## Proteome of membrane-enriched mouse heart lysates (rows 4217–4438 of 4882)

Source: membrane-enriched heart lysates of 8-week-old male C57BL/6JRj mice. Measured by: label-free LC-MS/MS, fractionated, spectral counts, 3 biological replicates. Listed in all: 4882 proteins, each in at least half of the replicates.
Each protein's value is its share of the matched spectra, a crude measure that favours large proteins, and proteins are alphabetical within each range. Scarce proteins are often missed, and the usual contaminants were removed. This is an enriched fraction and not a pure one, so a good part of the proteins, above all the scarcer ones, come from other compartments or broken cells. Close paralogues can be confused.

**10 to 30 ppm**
Abhd4 ((Lyso)-N-acylphosphatidylethanolamine lipase); Ablim3 (Actin-binding LIM protein 3): annotated in: cytoplasm; Actbl2 (Beta-actin-like protein 2): annotated in: cytoplasm and cytoskeleton; Adgrl4 (Adhesion G protein-coupled receptor L4): annotated in: cell membrane; Aebp1 (Adipocyte enhancer-binding protein 1): annotated in: secreted and cytoplasm; Akap8 (A-kinase anchor protein 8): annotated in: nucleus and nucleolus; Angptl2 (Angiopoietin-related protein 2): annotated in: secreted; Ankrd46 (Ankyrin repeat domain-containing protein 46): annotated in: membrane; Ap3s2 (AP-3 complex subunit sigma-2): annotated in: Golgi and cytoplasmic vesicle membrane; Ap5z1 (AP-5 complex subunit zeta-1): annotated in: cytoplasm and nucleus; Araf (Serine/threonine-protein kinase A-Raf); Atg16l1 (Autophagy-related protein 16-1): annotated in: cytoplasm and preautophagosomal structure membrane; Atg7 (Ubiquitin-like modifier-activating enzyme ATG7): annotated in: cytoplasm and preautophagosomal structure; Atp1a3 (Sodium/potassium-transporting ATPase subunit alpha-3): annotated in: cell membrane; Atp9b (Probable phospholipid-transporting ATPase IIB): annotated in: Golgi.
Bche (Cholinesterase): annotated in: secreted; Bet1 (BET1 homolog): annotated in: endoplasmic reticulum and Golgi; Bltp1 (Bridge-like lipid transfer protein family member 1): annotated in: cell membrane and endoplasmic reticulum; C1qtnf9 (Complement C1q and tumor necrosis factor-related protein 9): annotated in: secreted; Casd1 (N-acetylneuraminate (7)9-O-acetyltransferase): annotated in: Golgi; Cbx5 (Chromobox protein homolog 5): annotated in: nucleus and chromosome; Ccz1 (Vacuolar fusion protein CCZ1 homolog): annotated in: lysosome; Cd82 (CD82 antigen): annotated in: cell membrane and cytoplasmic vesicle; Cdk2ap1/Cdk2ap2 (Cyclin-dependent kinase 2-associated protein 1): annotated in: nucleus and chromosome; Cdkn1b (Cyclin-dependent kinase inhibitor 1B): annotated in: nucleus and cytoplasm; Chkb (Choline/ethanolamine kinase); Chrm2 (Muscarinic acetylcholine receptor M2): annotated in: cell membrane and postsynaptic cell membrane; Cib1 (Calcium and integrin-binding protein 1): annotated in: membrane and cell membrane; Cmc4 (Cx9C motif-containing protein 4): annotated in: mitochondrion; Cnot9 (CCR4-NOT transcription complex subunit 9): annotated in: nucleus and cytoplasm.
COA4 (Cytochrome c oxidase assembly factor 4 homolog, mitochondrial): annotated in: mitochondrion; Coa8 (Cytochrome c oxidase assembly factor 8): annotated in: mitochondrion; Cobl (Protein cordon-bleu): annotated in: cell membrane and cytoplasm; Cpb2 (Carboxypeptidase B2): annotated in: secreted; Creg1 (Protein CREG1): annotated in: secreted; Csf1r (Macrophage colony-stimulating factor 1 receptor): annotated in: cell membrane; Csnk1g3/Csnk1g2 (Casein kinase I isoform gamma-3): annotated in: cytoplasm; Cstf3 (Cleavage stimulation factor subunit 3): annotated in: nucleus; Ctnnbl1 (Beta-catenin-like protein 1): annotated in: nucleus; Cyb5d2 (Neuferricin): annotated in: secreted; Cyp2s1 (Cytochrome P450 2S1): annotated in: endoplasmic reticulum and microsome membrane; Cyria (CYFIP-related Rac1 interactor A): annotated in: membrane; Cyth1 (Cytohesin-1): annotated in: cell membrane and cytoplasm; Dclk1 (Serine/threonine-protein kinase DCLK1); Dctn5 (Dynactin subunit 5): annotated in: cytoplasm and cytoskeleton.
Dcxr (L-xylulose reductase): annotated in: membrane and apical cell membrane; Dennd4b (DENN domain-containing protein 4B): annotated in: Golgi; Dgkz (Diacylglycerol kinase zeta): annotated in: nucleus and cytoplasm; Dtd1 (D-aminoacyl-tRNA deacylase 1): annotated in: nucleus and cytoplasm; Efhd1 (EF-hand domain-containing protein D1): annotated in: mitochondrion; Eif2b1 (Translation initiation factor eIF2B subunit alpha): annotated in: cytoplasm and cytosol; Eif4enif1 (Eukaryotic translation initiation factor 4E transporter): annotated in: cytoplasm and nucleus; Eipr1 (EARP and GARP complex-interacting protein 1): annotated in: Golgi; Elp3 (Elongator complex protein 3): annotated in: cytoplasm and nucleus; Erg (Transcriptional regulator ERG): annotated in: nucleus and cytoplasm; Eri3 (ERI1 exoribonuclease 3); Exosc5 (Exosome complex component RRP46): annotated in: nucleus and nucleolus; Fam50a (Protein FAM50A): annotated in: nucleus; Fbln2 (Fibulin-2): annotated in: secreted and extracellular space; Fbxl20 (F-box/LRR-repeat protein 20): annotated in: cytoplasm.
Fbxl4 (F-box/LRR-repeat protein 4): annotated in: cytoplasm and nucleus; Fdx2 (Ferredoxin-2, mitochondrial): annotated in: mitochondrion; Fhit (Bis(5'-adenosyl)-triphosphatase): annotated in: cytoplasm and nucleus; Fitm1 (Fat storage-inducing transmembrane protein 1): annotated in: endoplasmic reticulum; Fkbp11 (Peptidyl-prolyl cis-trans isomerase FKBP11): annotated in: membrane; Fli1 (Friend leukemia integration 1 transcription factor): annotated in: nucleus; Fnbp1 (Formin-binding protein 1): annotated in: cytoplasm and cytoskeleton; Fto (Alpha-ketoglutarate-dependent dioxygenase FTO): annotated in: nucleus and cytoplasm; Fyb1 (FYN-binding protein 1): annotated in: cytoplasm and nucleus; Gabarapl2 (Gamma-aminobutyric acid receptor-associated protein-like 2): annotated in: cytoplasmic vesicle and autophagosome; Gabpa (GA-binding protein alpha chain): annotated in: nucleus; Galnt7 (N-acetylgalactosaminyltransferase 7): annotated in: Golgi; Gamt (Guanidinoacetate N-methyltransferase): annotated in: cell projection and microvillus; Gatad2a (Transcriptional repressor p66 alpha): annotated in: nucleus and chromosome; Gatad2b (Transcriptional repressor p66-beta): annotated in: nucleus and chromosome.
Get4 (Golgi to ER traffic protein 4 homolog): annotated in: cytoplasm and cytosol; Gfus (GDP-L-fucose synthase); Gmpr2 (GMP reductase 2); Gnl1 (Guanine nucleotide-binding protein-like 1); Gpm6a (Neuronal membrane glycoprotein M6-a): annotated in: cell membrane and cell projection; Gpr108 (Protein GPR108): annotated in: Golgi; Grk2/Grk3 (Beta-adrenergic receptor kinase 1): annotated in: cytoplasm and cell membrane; Gtf2b (Transcription initiation factor IIB): annotated in: nucleus and chromosome; Gtf3c4 (General transcription factor 3C polypeptide 4): annotated in: nucleus; Gtpbp10 (GTP-binding protein 10): annotated in: nucleus and nucleolus; Gtpbp8 (GTP-binding protein 8); H2ax (Histone H2AX): annotated in: nucleus and chromosome; H2bc7/H2bc12/Hist1h2bp/… (Histone H2B type 1-F/J/L): annotated in: nucleus and chromosome; Hbb-y (Hemoglobin subunit epsilon-Y2); Hdac1 (Histone deacetylase 1): annotated in: nucleus.
Hyal2 (Hyaluronidase-2): annotated in: cell membrane; Ifit2 (Interferon-induced protein with tetratricopeptide repeats 2): annotated in: cytoplasm and endoplasmic reticulum; Inf2 (Inverted formin-2): annotated in: cytoplasm and perinuclear region; Inpp5d (Phosphatidylinositol 3,4,5-trisphosphate 5-phosphatase 1): annotated in: cytoplasm and cell membrane; Kcnj8 (ATP-sensitive inward rectifier potassium channel 8): annotated in: membrane; Kcnk3 (Potassium channel subfamily K member 3): annotated in: cell membrane; Lamtor4 (Ragulator complex protein LAMTOR4): annotated in: lysosome; Lcat (Phosphatidylcholine-sterol acyltransferase): annotated in: secreted; Ldlrap1 (Low density lipoprotein receptor adapter protein 1): annotated in: cytoplasm; Lig3 (DNA ligase 3): annotated in: nucleus; Llgl1 (Lethal(2) giant larvae protein homolog 1): annotated in: early endosome membrane and Golgi; Lrrc2 (Leucine-rich repeat-containing protein 2); Lsm14b (Protein LSM14 homolog B): annotated in: cytoplasm and cytoplasmic ribonucleoprotein granule; Lsm6 (U6 snRNA-associated Sm-like protein LSm6): annotated in: cytoplasm and nucleus; Ly6a (Lymphocyte antigen 6A-2/6E-1): annotated in: cell membrane.
Lyz2 (Lysozyme C-2): annotated in: secreted; Maco1 (Macoilin): annotated in: rough endoplasmic reticulum membrane and nucleus; Magi1 (Membrane-associated guanylate kinase, WW and PDZ domain-containing protein 1): annotated in: cytoplasm and cell membrane; Mbd3 (Methyl-CpG-binding domain protein 3): annotated in: nucleus and chromosome; Mcrip2 (MAPK regulated corepressor interacting protein 2): annotated in: cytoplasm and stress granule; Mlf2 (Myeloid leukemia factor 2): annotated in: cytoplasm and nucleus; Mprip (Myosin phosphatase Rho-interacting protein): annotated in: cytoplasm and cytoskeleton; Mreg (Melanoregulin): annotated in: apical cell membrane and melanosome membrane; Mrm3 (rRNA methyltransferase 3, mitochondrial): annotated in: mitochondrion; Mrps12 (Small ribosomal subunit protein uS12m): annotated in: mitochondrion; Mrs2 (Magnesium transporter MRS2 homolog, mitochondrial): annotated in: mitochondrion; mt-Nd2 (NADH-ubiquinone oxidoreductase chain 2): annotated in: mitochondrion; Mthfd2l (Bifunctional methylenetetrahydrofolate dehydrogenase/cyclohydrolase 2, mitochondrial): annotated in: mitochondrion; Nasp (Nuclear autoantigenic sperm protein): annotated in: cytoplasm and nucleus; Ndrg3 (Protein NDRG3).
Nedd4l (E3 ubiquitin-protein ligase NEDD4-like): annotated in: cytoplasm and Golgi; Nefl (Neurofilament light polypeptide): annotated in: cell projection and axon; Nfib (Nuclear factor 1 B-type): annotated in: nucleus; Ninj1 (Ninjurin-1): annotated in: cell membrane and synaptic cell membrane; Nipsnap1 (Protein NipSnap homolog 1): annotated in: mitochondrion; Nmral1 (NmrA-like family domain-containing protein 1): annotated in: cytoplasm and perinuclear region; Npl (N-acetylneuraminate lyase): annotated in: cytoplasm; Nup188 (Nucleoporin NUP188): annotated in: nucleus and nuclear pore complex; Nup88 (Nuclear pore complex protein Nup88): annotated in: nucleus and nuclear pore complex; Oas1a (2'-5'-oligoadenylate synthase 1A): annotated in: cytoplasm and mitochondrion; Pak1ip1 (p21-activated protein kinase-interacting protein 1): annotated in: nucleus and nucleolus; Pawr (PRKC apoptosis WT1 regulator protein): annotated in: cytoplasm and nucleus; Pdcd4 (Programmed cell death protein 4): annotated in: nucleus and cytoplasm; Pdss2 (All trans-polyprenyl-diphosphate synthase PDSS2): annotated in: mitochondrion; Pex16 (Peroxisomal membrane protein PEX16): annotated in: peroxisome.
Phactr4 (Phosphatase and actin regulator 4): annotated in: cytoplasm and cell projection; Phaf1 (Phagosome assembly factor 1): annotated in: cytoplasm and preautophagosomal structure; Phf11 (PHD finger protein 11): annotated in: nucleus; Phip (PH-interacting protein): annotated in: nucleus; Pir (Pirin): annotated in: nucleus and cytoplasm; Pkd2 (Polycystin-2): annotated in: cell projection and cilium membrane; Pklr (Pyruvate kinase PKLR); Pno1 (RNA-binding protein PNO1): annotated in: nucleus and nucleolus; Poglut1 (Protein O-glucosyltransferase 1): annotated in: endoplasmic reticulum; Polr2h (DNA-directed RNA polymerases I, II, and III subunit RPABC3): annotated in: nucleus and nucleolus; Pom121 (Nuclear envelope pore membrane protein POM 121): annotated in: nucleus and nuclear pore complex; Ppp1r11 (E3 ubiquitin-protein ligase PPP1R11); Ppp2r2d (Serine/threonine-protein phosphatase 2A 55 kDa regulatory subunit B delta isoform): annotated in: cytoplasm; Ppp6r2 (Serine/threonine-protein phosphatase 6 regulatory subunit 2): annotated in: cytoplasm; Prkacb (cAMP-dependent protein kinase catalytic subunit beta): annotated in: cytoplasm and cell membrane.
Prkce (Protein kinase C epsilon type): annotated in: cytoplasm and cytoskeleton; Prpf4 (U4/U6 small nuclear ribonucleoprotein Prp4): annotated in: nucleus; Prrc2a (Protein PRRC2A): annotated in: cytoplasm and nucleus; Psmb8 (Proteasome subunit beta type-8): annotated in: cytoplasm and nucleus; Pum2 (Pumilio homolog 2): annotated in: cytoplasm and cytoplasmic granule; Pvalb (Parvalbumin alpha); Rab4a (Ras-related protein Rab-4A): annotated in: membrane and cytoplasm; Rapgef2 (Rap guanine nucleotide exchange factor 2): annotated in: cytoplasm and perinuclear region; Rfx1 (MHC class II regulatory factor RFX1): annotated in: nucleus; Rhbdf2 (Inactive rhomboid protein 2): annotated in: endoplasmic reticulum; Rnf20 (E3 ubiquitin-protein ligase BRE1A): annotated in: nucleus; Rpf2 (Ribosome production factor 2 homolog): annotated in: nucleus and nucleolus; Rpl7l1 (Large ribosomal subunit protein uL30-like 1); S100a9 (Protein S100-A9): annotated in: secreted and cytoplasm; Sardh (Sarcosine dehydrogenase, mitochondrial): annotated in: mitochondrion.
Scaf8 (SR-related and CTD-associated factor 8): annotated in: nucleus; Scpep1 (Retinoid-inducible serine carboxypeptidase): annotated in: secreted; Sec22a (Vesicle-trafficking protein SEC22a): annotated in: endoplasmic reticulum; Sec23b (Protein transport protein Sec23B): annotated in: cytoplasmic vesicle and copii-coated vesicle membrane; Sec31b (Protein transport protein Sec31B): annotated in: cytoplasm and cytoplasmic vesicle; Shroom3 (Protein Shroom3): annotated in: cell junction and adherens junction; Slc1a5 (Neutral amino acid transporter B(0)): annotated in: cell membrane and melanosome; Slc43a1 (Large neutral amino acids transporter small subunit 3): annotated in: cell membrane and apical cell membrane; Smap (Small acidic protein); Smim5 (Small integral membrane protein 5): annotated in: membrane; Smug1 (Single-strand selective monofunctional uracil DNA glycosylase): annotated in: nucleus; Snx15 (Sorting nexin-15): annotated in: cytoplasm and membrane; Snx7 (Sorting nexin-7): annotated in: early endosome membrane; Soat1 (Sterol O-acyltransferase 1): annotated in: endoplasmic reticulum; Sorcs2 (VPS10 domain-containing receptor SorCS2): annotated in: cell membrane and cell projection.
Sparcl1 (SPARC-like protein 1): annotated in: secreted and extracellular space; Spats2l (SPATS2-like protein): annotated in: cytoplasm and nucleus; Srsf5 (Serine/arginine-rich splicing factor 5): annotated in: nucleus; Stambp (STAM-binding protein): annotated in: nucleus and membrane; Strip1 (Striatin-interacting protein 1): annotated in: cytoplasm; Stx11 (Syntaxin-11): annotated in: membrane and Golgi; Tbc1d17 (TBC1 domain family member 17): annotated in: cytoplasmic vesicle and autophagosome; Tcn2 (Transcobalamin-2): annotated in: secreted; Tecpr1 (Tectonin beta-propeller repeat-containing protein 1): annotated in: cytoplasmic vesicle and autophagosome membrane; Tfb2m (Dimethyladenosine transferase 2, mitochondrial): annotated in: mitochondrion; Tgfbr3 (Transforming growth factor beta receptor type 3): annotated in: cell membrane and secreted; Them4 (Acyl-coenzyme A thioesterase THEM4): annotated in: cell membrane and cell projection; Thnsl2 (Threonine synthase-like 2); Tle5 (TLE family member 5): annotated in: nucleus; Tlr3 (Toll-like receptor 3): annotated in: endoplasmic reticulum and endosome membrane.
Tma7 (Translation machinery-associated protein 7); Tmem141 (Transmembrane protein 141): annotated in: membrane; Tmem14c (Transmembrane protein 14C): annotated in: mitochondrion; Tmem192 (Transmembrane protein 192): annotated in: lysosome and late endosome; Tmem205 (Transmembrane protein 205): annotated in: membrane; Tmem33 (Transmembrane protein 33): annotated in: endoplasmic reticulum and melanosome; Tor2a (Torsin-2A): annotated in: endoplasmic reticulum; Tra2a (Transformer-2 protein homolog alpha): annotated in: nucleus; Trappc9 (Trafficking protein particle complex subunit 9): annotated in: Golgi and endoplasmic reticulum; Trim7 (E3 ubiquitin-protein ligase TRIM7): annotated in: nucleus and cytoplasm; Trmt1l (tRNA (guanine(27)-N(2))-dimethyltransferase): annotated in: nucleus and nucleolus; Txndc9 (Thioredoxin domain-containing protein 9): annotated in: cytoplasm and nucleus; Txnl4a (Thioredoxin-like protein 4A): annotated in: nucleus; Ubxn8 (UBX domain-containing protein 8): annotated in: endoplasmic reticulum; Uevld (Ubiquitin-conjugating enzyme E2 variant 3).
Usp25 (Ubiquitin carboxyl-terminal hydrolase 25): annotated in: cytoplasm and nucleus; Vat1l (Synaptic vesicle membrane protein VAT-1 homolog-like); Vmp1 (Vacuole membrane protein 1): annotated in: endoplasmic reticulum and cell membrane; Vps26c (Vacuolar protein sorting-associated protein 26C): annotated in: endosome; Wbp11 (WW domain-binding protein 11): annotated in: nucleus and cytoplasm; Wdr43 (WD repeat-containing protein 43): annotated in: nucleus and nucleolus; Wdr81 (WD repeat-containing protein 81): annotated in: early endosome membrane and late endosome membrane; Yif1a (Protein YIF1A): annotated in: endoplasmic reticulum and Golgi; Yipf3 (Protein YIPF3): annotated in: cell membrane and Golgi; Ythdf1 (YTH domain-containing family protein 1): annotated in: cytoplasm and p-body; Zc3h18 (Zinc finger CCCH domain-containing protein 18): annotated in: nucleus; Zfyve21 (Zinc finger FYVE domain-containing protein 21): annotated in: cell junction and focal adhesion.